Title: Homo sapiens DDX21 Nucleolar RNA helicase 2 [Q9NR30] (entries 1 to 248 of 1244)

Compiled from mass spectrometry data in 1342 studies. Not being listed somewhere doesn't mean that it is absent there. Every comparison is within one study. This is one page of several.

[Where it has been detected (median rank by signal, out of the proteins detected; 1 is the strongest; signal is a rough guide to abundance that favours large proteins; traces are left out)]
cultured breast cell line — no. 13 of 6900 (1 study)
1BR3-hTERT cells — no. 16 of 7400 (1 study)
293T cells (Homo sapiens with Severe acute respiratory syndrome coronavirus 2) — no. 30 of 7600 (1 study)
SNU-C5 cells (Homo sapiens with Escherichia coli) — no. 39 of 9100 (1 study)
SNU-C5 cells — no. 41 of 8000 (1 study)
MEL202 R625G-DEG cells — no. 47 of 7900 (1 study)
RD cells (Homo sapiens with Enterovirus A71) — no. 32 of 2600 (1 study)
KYSE-270 cells — no. 59 of 8300 (1 study)
ovarian clear cell carcinoma cells — no. 56 of 6100 (1 study)
low-grade serous ovarian cancer cells — no. 42 of 3400 (1 study)
SF188 cells — no. 41 of 2800 (1 study)
T2 cells — no. 54 of 4700 (1 study)
A549 cells (Homo sapiens with Human adenovirus C serotype 5) — no. 59 of 5600 (1 study)
Flp-In T-REx 293 cells — no. 72 of 8300 (1 study)
LM2 cells — no. 70 of 7400 (1 study)
MCF7 and T47D cells — no. 71 of 7400 (1 study)
RC-K8 cells — no. 78 of 7800 (1 study)
SNU-423 cells — no. 72 of 6600 (1 study)
SW480 and SW620 cells — no. 56 of 3700 (1 study)
NALM-6 cells — no. 91 of 8100 (1 study)
KMS-34 cells — no. 70 of 4700 (1 study)
fibroblasts (Homo sapiens with Human betaherpesvirus 5) — no. 85 of 6900 (1 study)
Huh7 cells (Homo sapiens with Severe acute respiratory syndrome coronavirus 2) — no. 80 of 5900 (2 studies, 42 to 120)
N/TERT-1 keratinocytes — no. 88 of 6900 (1 study)
A673 cells — no. 83 of 5900 (2 studies, 79 to 87)
THP-1 macrophages (Homo sapiens with Vaccinia virus) — no. 93 of 7200 (1 study)
SU.86.86 cells — no. 98 of 7900 (1 study)
embryonic stem cells — no. 94 of 7100 (6 studies, 70 to 580)
KBM-7 cells — no. 100 of 7500 (1 study)
TIG-3 cells — no. 97 of 6700 (1 study)
HaCaT cells (Homo sapiens with Human alphaherpesvirus 1) — no. 91 of 5800 (1 study)
PLB-985 cells — no. 94 of 5900 (1 study)
cancer cell lines — no. 100 of 6900 (2 studies, 83 to 130)
T-REx-293 cells — no. 110 of 7100 (2 studies, 100 to 110)
SK-N-BE(2) cells (Homo sapiens with Human alphaherpesvirus 3) — no. 97 of 5600 (1 study)
SCC13 cells — no. 86 of 4400 (1 study)
Patu-T cells — no. 70 of 2800 (1 study)
PSN1 cells — no. 130 of 8900 (1 study)
PEO1 cells — no. 110 of 6300 (1 study)
Huh7 cells (Homo sapiens with MERS coronavirus) — no. 120 of 6900 (1 study)
JJN-3 cells — no. 130 of 8400 (1 study)
giant cell tumor of bone cells — no. 120 of 7000 (1 study)
KM12 cells — no. 100 of 5500 (2 studies, 33 to 180)
293T cells — no. 100 of 5400 (2 studies, 30 to 180)
SUIT-2.028 cells — no. 60 of 1700 (1 study)
SKM-1 cells — no. 110 of 6000 (1 study)
MDA-MB-435 cells — no. 66 of 2000 (1 study)
Caco-2 cells (Homo sapiens with Severe acute respiratory syndrome coronavirus 2) — no. 110 of 5100 (4 studies, 46 to 260)
A549 cells (Homo sapiens with Simian adenovirus Y25 with Severe acute respiratory syndrome coronavirus 2) — no. 120 of 6400 (1 study)
urothelial tumoroids — no. 92 of 3800 (1 study)
D283 Med cells — no. 150 of 9600 (1 study)
MDA-MB-231-LM2 cells — no. 120 of 5600 (1 study)
KG-1 cells — no. 120 of 6000 (1 study)
JeKo-1 cells — no. 120 of 5500 (1 study)
urothelial tumor cells — no. 98 of 3700 (1 study)
BLM cells — no. 150 of 7700 (1 study)
HK-2 cells (Homo sapiens with Severe acute respiratory syndrome coronavirus 2) — no. 110 of 4300 (1 study)
LS180 cells — no. 180 of 11000 (1 study)
CHP-212 cells — no. 74 of 1900 (1 study)
SCaBER cells — no. 120 of 5400 (1 study)
gastric cancer cell lines — no. 150 of 7500 (1 study)
Burkitt lymphoma tumor — no. 120 of 4900 (1 study)
induced pluripotent stem cells — no. 150 of 7000 (20 studies, middle half 98 to 340)
pluripotent stem cells — no. 130 of 5600 (1 study)
TEX cells — no. 140 of 6800 (1 study)
OCI-Ly1 cells — no. 160 of 7900 (1 study)
KM12L4a cells — no. 140 of 5600 (1 study)
A549-ACE2 cells (Homo sapiens with Severe acute respiratory syndrome coronavirus 2) — no. 140 of 5700 (3 studies, 130 to 550)
WM-266-4 cells — no. 90 of 2500 (1 study)
GP2d cells — no. 140 of 6200 (1 study)
A549-ACE2 cells — no. 140 of 5700 (3 studies, 130 to 520)
cultured cancer cells — no. 170 of 8300 (1 study)
A1847 cells — no. 120 of 4400 (1 study)
SW620 cells — no. 140 of 5000 (6 studies, 64 to 330)
iPS cells — no. 110 of 3400 (5 studies, 94 to 370)
naive pluripotent stem cells — no. 130 of 4300 (1 study)
embryoid bodies — no. 170 of 7200 (1 study)
tumor pericytes — no. 150 of 5600 (1 study)
MM6 cells — no. 150 of 5900 (1 study)
RKO cells — no. 140 of 5200 (9 studies, middle half 110 to 150)
Panc 10.05 cells — no. 150 of 5500 (1 study)
OV231 cells — no. 170 of 7200 (1 study)
AC16 cells (Homo sapiens with Severe acute respiratory syndrome coronavirus 2) — no. 140 of 4400 (1 study)
HEK293 Flp-In cells — no. 190 of 8400 (1 study)
Kasumi-1 cells — no. 140 of 4500 (3 studies, 88 to 250)
OCI-AML5 cells — no. 160 of 5900 (1 study)
1321N1 cells — no. 220 of 11000 (1 study)
HEL92.1.7 cells — no. 160 of 5800 (1 study)
U1 cells (Homo sapiens with Human immunodeficiency virus 1) — no. 170 of 6400 (1 study)
NCI-H929 cells — no. 200 of 8500 (1 study)
HAP1 cells — no. 180 of 7000 (12 studies, middle half 110 to 250)
ERα-CALUX cells — no. 150 of 4700 (1 study)
HEK293T cells (Homo sapiens with Severe acute respiratory syndrome coronavirus 2) — no. 160 of 5200 (1 study)
A549-hACE2 cells (Homo sapiens with Severe acute respiratory syndrome coronavirus 2) — no. 180 of 6700 (1 study)
H460 cells — no. 150 of 4800 (2 studies, 110 to 190)
K029A cells — no. 180 of 6600 (1 study)
Caco-2 cells — no. 150 of 4900 (6 studies, 46 to 600)
HL-60 cells — no. 150 of 4600 (6 studies, 59 to 710)
OCI-AML2 cells — no. 160 of 5200 (2 studies, 120 to 200)
pancreatic cancer cells — no. 180 of 6300 (3 studies, 80 to 970)
Flp-In 293 cells — no. 200 of 7700 (1 study)
Ramos cells — no. 150 of 4500 (5 studies, 75 to 1100)
SIG-M5 cells — no. 170 of 5800 (1 study)
stem cell-derived cerebral organoids — no. 170 of 5600 (1 study)
MDA-MB-468 cells — no. 170 of 5600 (5 studies, 100 to 410)
bladder cancer cell lines — no. 160 of 4900 (1 study)
SK-MEL-147 cells — no. 200 of 8000 (1 study)
SK-N-SH cells (Homo sapiens with Severe acute respiratory syndrome coronavirus 2) — no. 160 of 4600 (1 study)
fibroblasts (Homo sapiens with human cytomegalovirus) — no. 190 of 6600 (1 study)
RH36 cells — no. 150 of 4300 (1 study)
acute myeloid leukemia cells — no. 150 of 4300 (1 study)
SET-2 cells — no. 180 of 5900 (1 study)
UT-7 cells — no. 180 of 5900 (1 study)
SUM159PT cells — no. 180 of 5600 (6 studies, 43 to 280)
ME-1 cells — no. 180 of 5800 (1 study)
U937 cells — no. 180 of 5400 (6 studies, 59 to 440)
UM-UC-3 cells — no. 160 of 4100 (2 studies, 85 to 230)
HMC3 cells — no. 220 of 8100 (2 studies, 210 to 240)
NCI-H1568 cells — no. 210 of 7200 (1 study)
K562 cells — no. 190 of 5900 (24 studies, middle half 89 to 250)
C1R cells — no. 120 of 2200 (1 study)
HCT116 cells — no. 180 of 5100 (34 studies, middle half 140 to 280)
neuroblastoma cells — no. 130 of 2700 (2 studies, 84 to 180)
Mono-Mac-6 cells — no. 200 of 6000 (1 study)
C-28/I2 cells — no. 160 of 3800 (1 study)
fibroblasts (Homo sapiens with Murine respirovirus) — no. 220 of 7300 (1 study)
KG-1a cells — no. 200 of 6000 (1 study)
HMy2.C1R cells — no. 230 of 7700 (1 study)
ML-2 cells — no. 200 of 5800 (1 study)
RD cells — no. 230 of 7700 (2 studies, 140 to 320)
osteosarcoma cells — no. 230 of 7100 (1 study)
A549-hACE2 cells — no. 220 of 6700 (1 study)
WPMY-1 cells — no. 150 of 3100 (1 study)
triple-negative breast cancer cells — no. 130 of 2300 (1 study)
A549 cells (Homo sapiens with Influenza A virus) — no. 230 of 7100 (4 studies, 32 to 480)
22Rv1 cells — no. 200 of 5100 (9 studies, middle half 150 to 290)
BPH1 cells — no. 110 of 1600 (1 study)
HEK293 cells — no. 200 of 5400 (53 studies, middle half 120 to 330)
cervical squamous cell carcinoma cells — no. 220 of 6300 (1 study)
HUVEC-CS cells — no. 210 of 5900 (1 study)
CHLA-266 cells — no. 150 of 2700 (1 study)
LS1034 cells — no. 250 of 7900 (1 study)
OMM2.3 cells — no. 160 of 3300 (1 study)
HSC-6 cells — no. 160 of 3200 (1 study)
SKOV3-IP1 cells — no. 230 of 6300 (1 study)
HT-1080 cells — no. 200 of 5000 (5 studies, 75 to 670)
HFFF-TERT fibroblasts (Homo sapiens with Human betaherpesvirus 5) — no. 240 of 7000 (2 studies)
VL-17A cells — no. 230 of 6100 (1 study)
MelJuSo cells — no. 210 of 5000 (2 studies, 130 to 280)
PC-3 and PC-3M cells — no. 150 of 2600 (1 study)
prostate cancer cells — no. 200 of 4500 (4 studies, 120 to 290)
SW1990 cells — no. 250 of 7000 (1 study)
U2OS cells — no. 210 of 4800 (20 studies, middle half 130 to 440)
MIA PaCa-2 cells — no. 210 of 5100 (13 studies, middle half 150 to 550)
A375 cells — no. 230 of 5800 (15 studies, middle half 160 to 350)
LNCaP cells — no. 210 of 5000 (8 studies, middle half 190 to 240)
cholangiocytes — no. 260 of 7500 (1 study)
HEK293T cells — no. 210 of 4700 (50 studies, middle half 120 to 320)
A549 cells (Homo sapiens with Severe acute respiratory syndrome coronavirus 2) — no. 200 of 4100 (4 studies, 150 to 570)
mammary xenograft tumor (Homo sapiens with Mus musculus) — no. 280 of 8100 (1 study)
EOL-1 cells — no. 240 of 5900 (1 study)
HPNE cells — no. 220 of 4900 (1 study)
ES-2 cells — no. 220 of 4800 (1 study)
SD-1 cells — no. 240 of 5700 (1 study)
MO3.13 cells — no. 140 of 1800 (4 studies, 91 to 270)
A549 cells (Homo sapiens with Influenza B virus) — no. 240 of 5300 (1 study)
HD-MB03 cells — no. 210 of 4300 (2 studies, 200 to 230)
MKN cells — no. 150 of 2200 (1 study)
NCI-H660 cells — no. 320 of 9500 (1 study)
ChiPS4 cells — no. 200 of 3900 (1 study)
MEG-01 cells — no. 280 of 7300 (2 studies, 210 to 350)
OV81.2 cells — no. 280 of 7200 (1 study)
THP-1 cells (Homo sapiens with Semliki Forest virus) — no. 230 of 4900 (1 study)
OECM-1 cells — no. 270 of 6700 (1 study)
Calu-3 cells — no. 290 of 7400 (2 studies, 69 to 510)
SEM cells — no. 300 of 8100 (1 study)
PL-21 cells — no. 250 of 5700 (1 study)
iPSC-derived cardiac cells — no. 280 of 6800 (1 study)
RS4;11 cells — no. 260 of 5800 (1 study)
OCI-AML3 cells — no. 220 of 4300 (3 studies, 180 to 370)
H4 cells — no. 240 of 5100 (1 study)
dermal microvascular endothelial cells — no. 280 of 6700 (2 studies, 210 to 340)
HT-29 cells — no. 290 of 7100 (6 studies, 100 to 570)
451Lu cells — no. 220 of 4000 (1 study)
MFM223 and MDA-MB-231 cells — no. 290 of 6900 (1 study)
liver sinusoidal endothelial cells — no. 290 of 6800 (1 study)
A2780 cells — no. 280 of 6100 (4 studies, 230 to 630)
LM3 cells — no. 260 of 5300 (1 study)
NCI-H1975 cells — no. 260 of 5500 (2 studies, 260 to 270)
Hep3B2.1-7 cells — no. 290 of 6600 (1 study)
SCC-25 cells — no. 200 of 3300 (1 study)
NB1 cells — no. 330 of 8300 (2 studies, 160 to 500)
trophectoderm-like cells — no. 340 of 8600 (1 study)
HFFF-TERT fibroblasts (Homo sapiens with Vaccinia virus) — no. 300 of 6900 (2 studies, 170 to 430)
low-grade serous ovarian carcinoma cell lines — no. 270 of 5500 (1 study)
breast cell lines — no. 180 of 2300 (1 study)
N/TERT keratinocytes — no. 250 of 4700 (1 study)
LUHMES cells — no. 250 of 4700 (2 studies, 240 to 270)
Expi293F cells — no. 220 of 3400 (1 study)
Calu-3 cells (Homo sapiens with Severe acute respiratory syndrome coronavirus 2) — no. 320 of 7400 (4 studies, 110 to 930)
A549 cells — no. 290 of 6200 (30 studies, middle half 190 to 460)
MD55A3 cells — no. 330 of 7700 (1 study)
HEK293A cells — no. 250 of 4400 (1 study)
MOLT-4 cells — no. 280 of 5600 (2 studies, 170 to 390)
OVCAR-8 cells — no. 290 of 6000 (3 studies, 98 to 460)
U-87 MG cells — no. 320 of 7400 (3 studies, 270 to 1100)
OE33 cells — no. 260 of 4600 (2 studies, 79 to 430)
JSQ-3 cells — no. 220 of 3300 (1 study)
Huh7 cells — no. 320 of 6900 (13 studies, middle half 240 to 430)
TT cells — no. 350 of 8100 (1 study)
SK-HEP-1 cells — no. 230 of 3600 (1 study)
fibroblasts — no. 290 of 5700 (6 studies, 120 to 1600)
HLE-B3 cells — no. 270 of 4600 (1 study)
SK-BR-3 cells — no. 300 of 5600 (3 studies, 140 to 480)
LNCaP AI cells — no. 320 of 6700 (1 study)
SK-MEL-2 cells — no. 320 of 6600 (1 study)
QBI-293 cells — no. 330 of 7000 (1 study)
CD4+ T cells — no. 290 of 5200 (4 studies, 57 to 600)
NB4 cells — no. 280 of 4900 (2 studies, 170 to 390)
EGI-1 cells — no. 310 of 5800 (1 study)
JHOC-5 cells — no. 340 of 6900 (2 studies, 180 to 500)
renal proximal tubular epithelial cells (Homo sapiens with BK polyomavirus) — no. 360 of 7500 (1 study)
lymphoblastoid cells — no. 250 of 3600 (2 studies, 220 to 280)
NIH:OVCAR-3 cells — no. 290 of 4900 (1 study)
kidney tubular epithelial cells — no. 400 of 9200 (1 study)
HBEC3-KT cells — no. 280 of 4600 (1 study)
Huh1 cells — no. 320 of 5900 (2 studies, 240 to 400)
colon cancer cells — no. 330 of 6100 (1 study)
BE(2)-C cells — no. 310 of 5400 (2 studies, 190 to 430)
Huh7 cells (Homo sapiens with SARS coronavirus) — no. 340 of 6500 (1 study)
MOLM-13 cells — no. 300 of 4800 (4 studies, 210 to 320)
NCI-H23 cells — no. 320 of 5400 (2 studies, 300 to 340)
A375R cells — no. 320 of 5600 (1 study)
KCNR cells — no. 400 of 8700 (1 study)
HFFF2 cells (Homo sapiens with Human betaherpesvirus 5) — no. 360 of 6800 (1 study)
HFFF-TERT fibroblasts — no. 360 of 6900 (2 studies, 230 to 490)
OVCAR-3 cells — no. 380 of 7300 (3 studies, 160 to 830)
NUGC cells — no. 210 of 2200 (1 study)
143B cells — no. 300 of 4500 (1 study)
ACHN cells — no. 260 of 3400 (1 study)
SH-SY5Y cells — no. 370 of 7100 (15 studies, middle half 260 to 440)
LNCaP-abl cells — no. 190 of 1900 (1 study)
IGROV1 cells — no. 320 of 5200 (1 study)
urothelial cells (Homo sapiens with BK polyomavirus) — no. 390 of 7500 (1 study)
Ewing sarcoma xenograft tumors (Homo sapiens with Mus musculus) — no. 340 of 5600 (1 study)
urothelial cells — no. 390 of 7500 (1 study)
renal proximal tubular epithelial cells — no. 400 of 7500 (1 study)
NCI-H1650 cells — no. 260 of 3300 (1 study)